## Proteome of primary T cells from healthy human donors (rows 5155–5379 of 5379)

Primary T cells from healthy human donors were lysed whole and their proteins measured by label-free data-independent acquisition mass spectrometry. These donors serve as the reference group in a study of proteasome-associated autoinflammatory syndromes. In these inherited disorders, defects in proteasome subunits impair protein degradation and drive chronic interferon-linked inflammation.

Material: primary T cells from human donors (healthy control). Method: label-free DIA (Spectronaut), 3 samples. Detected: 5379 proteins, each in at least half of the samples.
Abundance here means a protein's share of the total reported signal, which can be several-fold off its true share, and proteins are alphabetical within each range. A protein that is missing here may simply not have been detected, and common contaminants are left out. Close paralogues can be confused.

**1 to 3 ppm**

ABLIM1
ACAD10
ACSS2
ACTR5
AFF4
ARHGAP11A
ARHGEF12
ATAD2B
ATG9A
ATN1
ATP1B1
BAHD1
BATF3
BCOR
BMI1
BRPF1
C15orf39
C9orf40
CAMK1
CAMSAP1
CASP6
CCDC117
CDC45
CDK4
CHKB
CHST12
CLEC16A
CLIP4
CLSTN3
CLYBL
CP
CYB5R4
DAGLB
DBN1
DENND4B
DUS1L
DUSP11
ECD
EIF4E3
ESS2
FBXO4
GLCCI1
GNL3L
GSTCD
GTPBP10
HAUS7
HECA
HERC1
HERPUD1
HIP1
HLTF
IPO13
IREB2
IRF5
KANSL3
KDM1B
KDM3A
KMT2B
KRIT1
LENG1
LRIF1
LRRC8A
MAP3K5
MCAM
MCRS1
MCUB
MED10
METTL15
MGA
MRTFA
NCKIPSD
NEFL
NFAT5
NGLY1
NIN
NPAT
ODC1
PAPOLG
PAXIP1
PEDS1
PEX13
PGPEP1
PI4K2A
PIK3AP1
PLEKHG3
POMP
PRR12
PSMG4
QSOX2
RAD9A
RDH14
RFXANK
RHBDD1
RNASEH1
RPAP1
RRP36
RYBP
SARAF
SERPINH1
SESN2
SIKE1
SLC39A14
SMG5
SQLE
STEEP1
STK25
TAB3
TM7SF3
TMEM222
TMPPE
TNFRSF4
TRAPPC2/TRAPPC2B
TRBV7-9
TRIAP1
TSPYL1
UCHL1
UNC119
WASHC2C
WDR45B
ZBTB1
ZFAND5
ZMAT2

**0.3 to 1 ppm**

AGAP3
AGO3
BASP1
BIRC5
BLTP3B
BSDC1
C2CD2L
C3orf38
CALCOCO1
CAPN15
CCDC97
CCNL2
CCNT2
CDKN2D
CKAP2L
CLSPN
CTNNA1
DNTTIP1
EBAG9
EDEM3
FILIP1L
FRY
GALNS
GSTM2
HDHD2
IL13
IL2RB
IL32
IL9R
KIF14
KLF16
KRT18
KSR1
LPIN1
MAN1C1
MAP3K1
MASTL
MAZ
MBOAT2
MICAL3
MLLT3
MXRA7
MYO6
NFX1
NOTCH3
NRDE2
OXR1
PAN2
PARS2
PHKA1
POGK
PREPL
RAB11FIP5
RBL1
RCHY1
REPIN1
RNF138
RNF169
RNF34
RPAP2
SKI
SLC35A1
SMIM13
SNRK
SNX8
SPDL1
TAMM41
TFB2M
TNIP2
TONSL
TRERF1
TRIM32
UBAP1
URGCP
USP1
VCAM1
WDR47
WWP2
ZDHHC20
ZEB1
ZFPM1
ZNF217
ZNF654
ZNHIT6

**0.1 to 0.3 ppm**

AEBP2
ARAP2
CABIN1
CDK5RAP1
ECT2
FBXO28
HIVEP2
KCTD9
KIF18B
LDLR
MUS81
NISCH
OTUD5
PJA2
TARBP1
TMEM237

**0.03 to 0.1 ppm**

BCL9
CEP350
DMD